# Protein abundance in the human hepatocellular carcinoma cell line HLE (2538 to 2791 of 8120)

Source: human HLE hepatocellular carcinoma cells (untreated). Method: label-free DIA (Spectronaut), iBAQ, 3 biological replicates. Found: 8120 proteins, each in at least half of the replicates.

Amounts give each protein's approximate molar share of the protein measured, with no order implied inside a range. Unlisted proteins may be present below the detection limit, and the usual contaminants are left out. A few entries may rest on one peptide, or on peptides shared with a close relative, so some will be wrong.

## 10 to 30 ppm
gene	protein_id	description
ABT1	Q9ULW3	Activator of basal transcription 1
ACOX1	Q15067	Peroxisomal acyl-coenzyme A oxidase 1
AK5	Q9Y6K8	Adenylate kinase isoenzyme 5
ANKHD1	Q8IWZ3	Ankyrin repeat and KH domain-containing protein 1
AP2A2	O94973	AP-2 complex subunit alpha-2
APOBEC3C	Q9NRW3	DNA dC->dU-editing enzyme APOBEC-3C
APPL1	Q9UKG1	DCC-interacting protein 13-alpha
ARFGAP3	Q9NP61	ADP-ribosylation factor GTPase-activating protein 3
ARFIP2	P53365	Arfaptin-2
ARGLU1	Q9NWB6	Arginine and glutamate-rich protein 1
ARHGAP29	Q52LW3	Rho GTPase-activating protein 29
ARMC6	Q6NXE6	Armadillo repeat-containing protein 6
ASPH	Q12797	Aspartyl/asparaginyl beta-hydroxylase
ASPSCR1	Q9BZE9	Tether containing UBX domain for GLUT4
ATPAF1	Q5TC12	ATP synthase mitochondrial F1 complex assembly factor 1
BCL10	O95999	B-cell lymphoma/leukemia 10
BICC1	Q9H694	Protein bicaudal C homolog 1
BIN3	Q9NQY0	Bridging integrator 3
C8orf33	Q9H7E9	UPF0488 protein C8orf33
C9orf78	Q9NZ63	Splicing factor C9orf78
CARM1	Q86X55	Histone-arginine methyltransferase CARM1
CASP7	P55210	Caspase-7
CBL	P22681	E3 ubiquitin-protein ligase CBL
CCDC134	Q9H6E4	Coiled-coil domain-containing protein 134
CCDC22	O60826	Coiled-coil domain-containing protein 22
CCDC9	Q9Y3X0	Coiled-coil domain-containing protein 9
CD63	P08962	CD63 antigen
CDC42EP1	Q00587	Cdc42 effector protein 1
CEP55	Q53EZ4	Centrosomal protein of 55 kDa
CEPT1	Q9Y6K0	Choline/ethanolaminephosphotransferase 1
CGN	Q9P2M7	Cingulin
CLIP1	P30622	CAP-Gly domain-containing linker protein 1
CLPP	Q16740	ATP-dependent Clp protease proteolytic subunit, mitochondrial
CMAS	Q8NFW8	N-acylneuraminate cytidylyltransferase
CMC2	Q9NRP2	COX assembly mitochondrial protein 2 homolog
CMSS1	Q9BQ75	Protein CMSS1
CNOT1	A5YKK6	CCR4-NOT transcription complex subunit 1
CNOT9	Q92600	CCR4-NOT transcription complex subunit 9
CNRIP1	Q96F85	CB1 cannabinoid receptor-interacting protein 1
COMMD2	Q86X83	COMM domain-containing protein 2
CPNE8	Q86YQ8	Copine-8
CRYBG1	Q9Y4K1	Beta/gamma crystallin domain-containing protein 1
CTSL	P07711	Procathepsin L
CUL1	Q13616	Cullin-1
CUL3	Q13618	Cullin-3
CWC27	Q6UX04	Spliceosome-associated protein CWC27 homolog
CWF19L1	Q69YN2	CWF19-like protein 1
CYRIB	Q9NUQ9	CYFIP-related Rac1 interactor B
DCAF4L2	Q8NA75	DDB1- and CUL4-associated factor 4-like protein 2
DCBLD2	Q96PD2	Discoidin, CUB and LCCL domain-containing protein 2
DCXR	Q7Z4W1	L-xylulose reductase
DDAH1	O94760	N(G),N(G)-dimethylarginine dimethylaminohydrolase 1
DDX10	Q13206	Probable ATP-dependent RNA helicase DDX10
DDX52	Q9Y2R4	Probable ATP-dependent RNA helicase DDX52
DECR2	Q9NUI1	Peroxisomal 2,4-dienoyl-CoA reductase [(3E)-enoyl-CoA-producing]
DERL1	Q9BUN8	Derlin-1
DLGAP5	Q15398	Disks large-associated protein 5
DNAJC19	Q96DA6	Mitochondrial import inner membrane translocase subunit TIM14
DNAJC2	Q99543	DnaJ homolog subfamily C member 2
DNTTIP2	Q5QJE6	Deoxynucleotidyltransferase terminal-interacting protein 2
DPH5	Q9H2P9	Diphthine methyl ester synthase
ELMOD2	Q8IZ81	ELMO domain-containing protein 2
EMC3	Q9P0I2	ER membrane protein complex subunit 3
EPHB2	P29323	Ephrin type-B receptor 2
EXOSC7	Q15024	Exosome complex component RRP42
EXOSC9	Q06265	Exosome complex component RRP45
F11R	Q9Y624	Junctional adhesion molecule A
FADS1	O60427	Acyl-CoA (8-3)-desaturase
FAHD2A	Q96GK7	Oxaloacetate tautomerase FAHD2A, mitochondrial
FAM162A	Q96A26	Protein FAM162A
FBXO7	Q9Y3I1	F-box only protein 7
FLOT1	O75955	Flotillin-1
FN3K	Q9H479	Fructosamine-3-kinase
GALM	Q96C23	Galactose mutarotase
GATAD2B	Q8WXI9	Transcriptional repressor p66-beta
GATC	O43716	Glutamyl-tRNA(Gln) amidotransferase subunit C, mitochondrial
GFM1	Q96RP9	Elongation factor G, mitochondrial
GGA2	Q9UJY4	ADP-ribosylation factor-binding protein GGA2
GJA1	P17302	Gap junction alpha-1 protein
GM2A	P17900	Ganglioside GM2 activator
GNE	Q9Y223	Bifunctional UDP-N-acetylglucosamine 2-epimerase/N-acetylmannosamine kinase
GSK3B	P49841	Glycogen synthase kinase-3 beta
GSTM2	P28161	Glutathione S-transferase Mu 2
GTF3C5	Q9Y5Q8	General transcription factor 3C polypeptide 5
HABP4	Q5JVS0	Intracellular hyaluronan-binding protein 4
HBS1L	Q9Y450	HBS1-like protein
HIBCH	Q6NVY1	3-hydroxyisobutyryl-CoA hydrolase, mitochondrial
HIGD2A	Q9BW72	HIG1 domain family member 2A, mitochondrial
HK2	P52789	Hexokinase-2
HKDC1	Q2TB90	Hexokinase HKDC1
HLA-B	P01889	HLA class I histocompatibility antigen, B alpha chain
HSPA13	P48723	Heat shock 70 kDa protein 13
HSPA4L	O95757	Heat shock 70 kDa protein 4L
INO80C	Q6PI98	INO80 complex subunit C
IRF2BP2	Q7Z5L9	Interferon regulatory factor 2-binding protein 2
ITGA5	P08648	Integrin alpha-5
IVD	P26440	Isovaleryl-CoA dehydrogenase, mitochondrial
JAK1	P23458	Tyrosine-protein kinase JAK1
KDM1A	O60341	Lysine-specific histone demethylase 1A
KIAA1143	Q96AT1	Uncharacterized protein KIAA1143
KIFC1	Q9BW19	Kinesin-like protein KIFC1
L1RE1	Q9UN81	LINE-1 retrotransposable element ORF1 protein
LAGE3	Q14657	EKC/KEOPS complex subunit LAGE3
LAMTOR2	Q9Y2Q5	Ragulator complex protein LAMTOR2
LIG1	P18858	DNA ligase 1
LIMS1	P48059	LIM and senescent cell antigen-like-containing domain protein 1
LRRC57	Q8N9N7	Leucine-rich repeat-containing protein 57
LTV1	Q96GA3	Protein LTV1 homolog
MAK16	Q9BXY0	Protein MAK16 homolog
MAP2K1	Q02750	Dual specificity mitogen-activated protein kinase kinase 1
MAPRE3	Q9UPY8	Microtubule-associated protein RP/EB family member 3
MARK2	Q7KZI7	Serine/threonine-protein kinase MARK2
MBOAT7	Q96N66	Membrane-bound acylglycerophosphatidylinositol O-acyltransferase MBOAT7
MED20	Q9H944	Mediator of RNA polymerase II transcription subunit 20
MME	P08473	Neprilysin
MMGT1	Q8N4V1	ER membrane protein complex subunit 5
MMS19	Q96T76	MMS19 nucleotide excision repair protein homolog
MMUT	P22033	Methylmalonyl-CoA mutase, mitochondrial
MND1	Q9BWT6	Meiotic nuclear division protein 1 homolog
MORF4L1	Q9UBU8	Mortality factor 4-like protein 1
MORF4L2	Q15014	Mortality factor 4-like protein 2
MPHOSPH10	O00566	U3 small nucleolar ribonucleoprotein protein MPP10
MRPL2	Q5T653	Large ribosomal subunit protein uL2m
MRPL21	Q7Z2W9	Large ribosomal subunit protein bL21m
MRPL27	Q9P0M9	Large ribosomal subunit protein bL27m
MRPL33	O75394	Large ribosomal subunit protein bL33m
MRPL34	Q9BQ48	Large ribosomal subunit protein bL34m
MRPL48	Q96GC5	Large ribosomal subunit protein mL48
MRPL55	Q7Z7F7	Large ribosomal subunit protein mL55
MTFP1	Q9UDX5	Mitochondrial fission process protein 1
MTHFD2	P13995	Bifunctional methylenetetrahydrofolate dehydrogenase/cyclohydrolase, mitochondrial
MYO1B	O43795	Unconventional myosin-Ib
MYO1E	Q12965	Unconventional myosin-Ie
NCKAP1	Q9Y2A7	Nck-associated protein 1
NDUFB6	O95139	NADH dehydrogenase [ubiquinone] 1 beta subcomplex subunit 6
NDUFS7	O75251	NADH dehydrogenase [ubiquinone] iron-sulfur protein 7, mitochondrial
NEU1	Q99519	Sialidase-1
NOL9	Q5SY16	Polynucleotide 5'-hydroxyl-kinase NOL9
NOP14	P78316	Nucleolar protein 14
NR2C2AP	Q86WQ0	Nuclear receptor 2C2-associated protein
NRM	Q8IXM6	Nurim
NT5C2	P49902	Cytosolic purine 5'-nucleotidase
NUDCD3	Q8IVD9	NudC domain-containing protein 3
NUMB	P49757	Protein numb homolog
NUP133	Q8WUM0	Nuclear pore complex protein Nup133
NUP214	P35658	Nuclear pore complex protein Nup214
NUP85	Q9BW27	Nuclear pore complex protein Nup85
NUP88	Q99567	Nuclear pore complex protein Nup88
ORC4	O43929	Origin recognition complex subunit 4
OSBPL9	Q96SU4	Oxysterol-binding protein-related protein 9
PALM2AKAP2	Q9Y2D5	PALM2-AKAP2 fusion protein
PALS2	Q9NZW5	Protein PALS2
PAM16	Q9Y3D7	Mitochondrial import inner membrane translocase subunit TIM16
PC	P11498	Pyruvate carboxylase, mitochondrial
PDHX	O00330	Pyruvate dehydrogenase protein X component, mitochondrial
PDZD11	Q5EBL8	PDZ domain-containing protein 11
PELO	Q9BRX2	Protein pelota homolog
PI4K2A	Q9BTU6	Phosphatidylinositol 4-kinase type 2-alpha
PIP4K2C	Q8TBX8	Phosphatidylinositol 5-phosphate 4-kinase type-2 gamma
PITHD1	Q9GZP4	PITH domain-containing protein 1
PITRM1	Q5JRX3	Presequence protease, mitochondrial
PLCB4	Q15147	1-phosphatidylinositol 4,5-bisphosphate phosphodiesterase beta-4
PLD3	Q8IV08	5'-3' exonuclease PLD3
POLR2G	P62487	DNA-directed RNA polymerase II subunit RPB7
POMP	Q9Y244	Proteasome maturation protein
PPP2R1B	P30154	Serine/threonine-protein phosphatase 2A 65 kDa regulatory subunit A beta isoform
PPP2R5C	Q13362	Serine/threonine-protein phosphatase 2A 56 kDa regulatory subunit gamma isoform
PPP2R5E	Q16537	Serine/threonine-protein phosphatase 2A 56 kDa regulatory subunit epsilon isoform
PRCP	P42785	Lysosomal Pro-X carboxypeptidase
PRIM1	P49642	DNA primase small subunit
PRKACA	P17612	cAMP-dependent protein kinase catalytic subunit alpha
PRKAG1	P54619	5'-AMP-activated protein kinase subunit gamma-1
PRPF38A	Q8NAV1	Pre-mRNA-splicing factor 38A
PRRC2A	P48634	Protein PRRC2A
PTCD3	Q96EY7	Small ribosomal subunit protein mS39
PTGES2	Q9H7Z7	Prostaglandin E synthase 2
PTPN2	P17706	Tyrosine-protein phosphatase non-receptor type 2
PUM1	Q14671	Pumilio homolog 1
PUS7	Q96PZ0	Pseudouridylate synthase 7 homolog
PWP2	Q15269	Periodic tryptophan protein 2 homolog
PXN	P49023	Paxillin
RAD23A	P54725	UV excision repair protein RAD23 homolog A
RAP1GDS1	P52306	Rap1 GTPase-GDP dissociation stimulator 1
RBM28	Q9NW13	RNA-binding protein 28
RBM34	P42696	RNA-binding protein 34
RBM7	Q9Y580	RNA-binding protein 7
RBMS2	Q15434	RNA-binding motif, single-stranded-interacting protein 2
RCL1	Q9Y2P8	RNA 3'-terminal phosphate cyclase-like protein
RCN2	Q14257	Reticulocalbin-2
RFC1	P35251	Replication factor C subunit 1
RNF214	Q8ND24	RING finger protein 214
RNF40	O75150	E3 ubiquitin-protein ligase BRE1B
RNF5	Q99942	E3 ubiquitin-protein ligase RNF5
ROCK1	Q13464	Rho-associated protein kinase 1
RPF1	Q9H9Y2	Ribosome production factor 1
RPL26L1	Q9UNX3	Ribosomal protein uL24-like
RPS6KA3	P51812	Ribosomal protein S6 kinase alpha-3
RRP8	O43159	Ribosomal RNA-processing protein 8
RTF1	Q92541	RNA polymerase-associated protein RTF1 homolog
RTN3	O95197	Reticulon-3
RUFY1	Q96T51	RUN and FYVE domain-containing protein 1
SCYL1	Q96KG9	N-terminal kinase-like protein
SDF2L1	Q9HCN8	Stromal cell-derived factor 2-like protein 1
SDF4	Q9BRK5	45 kDa calcium-binding protein
SEC11C	Q9BY50	Signal peptidase complex catalytic subunit SEC11C
SEC14L1	Q92503	SEC14-like protein 1
SEC61A2	Q9H9S3	Protein transport protein Sec61 subunit alpha isoform 2
SERPINB8	P50452	Serpin B8
SGPL1	O95470	Sphingosine-1-phosphate lyase 1
SHCBP1	Q8NEM2	SHC SH2 domain-binding protein 1
SIRPA	P78324	Tyrosine-protein phosphatase non-receptor type substrate 1
SMAD3	P84022	Mothers against decapentaplegic homolog 3
SMAP2	Q8WU79	Stromal membrane-associated protein 2
SMARCD1	Q96GM5	SWI/SNF-related matrix-associated actin-dependent regulator of chromatin subfamily D member 1
SMCHD1	A6NHR9	Structural maintenance of chromosomes flexible hinge domain-containing protein 1
SMTN	P53814	Smoothelin
SNX4	O95219	Sorting nexin-4
SORBS3	O60504	Vinexin
SRPK1	Q96SB4	SRSF protein kinase 1
STRN3	Q13033	Striatin-3
STRN4	Q9NRL3	Striatin-4
STX4	Q12846	Syntaxin-4
STXBP3	O00186	Syntaxin-binding protein 3
SURF1	Q15526	Surfeit locus protein 1
SZRD1	Q7Z422	SUZ RNA-binding domain-containing
TBCD	Q9BTW9	Tubulin-specific chaperone D
TCEA2	Q15560	Transcription elongation factor A protein 2
TCEAL4	Q96EI5	Transcription elongation factor A protein-like 4
THUMPD1	Q9NXG2	THUMP domain-containing protein 1
THUMPD3	Q9BV44	tRNA (guanine(6)-N(2))-methyltransferase THUMP3
TKFC	Q3LXA3	Triokinase/FMN cyclase
TM9SF2	Q99805	Transmembrane 9 superfamily member 2
TMEM160	Q9NX00	Transmembrane protein 160
TMEM50A	O95807	Transmembrane protein 50A
TMEM97	Q5BJF2	Sigma intracellular receptor 2
TNS3	Q68CZ2	Tensin-3
TP53RK	Q96S44	EKC/KEOPS complex subunit TP53RK
TPMT	P51580	Thiopurine S-methyltransferase
TRIM16	O95361	Tripartite motif-containing protein 16
TRMT61A	Q96FX7	tRNA (adenine(58)-N(1))-methyltransferase catalytic subunit TRMT61A
TRUB1	Q8WWH5	Pseudouridylate synthase TRUB1
TSNAX	Q99598	Translin-associated protein X
UBE2E1	P51965	Ubiquitin-conjugating enzyme E2 E1
UBE2L6	O14933	Ubiquitin/ISG15-conjugating enzyme E2 L6
UBQLN2	Q9UHD9	Ubiquilin-2
UBR4	Q5T4S7	E3 ubiquitin-protein ligase UBR4
USP47	Q96K76	Ubiquitin carboxyl-terminal hydrolase 47
UTP11	Q9Y3A2	Probable U3 small nucleolar RNA-associated protein 11
UTP4	Q969X6	U3 small nucleolar RNA-associated protein 4 homolog
UTRN	P46939	Utrophin
VTI1B	Q9UEU0	Vesicle transport through interaction with t-SNAREs homolog 1B
WNK1	Q9H4A3	Serine/threonine-protein kinase WNK1
XRCC4	Q13426	DNA repair protein XRCC4
ZFPL1	O95159	Zinc finger protein-like 1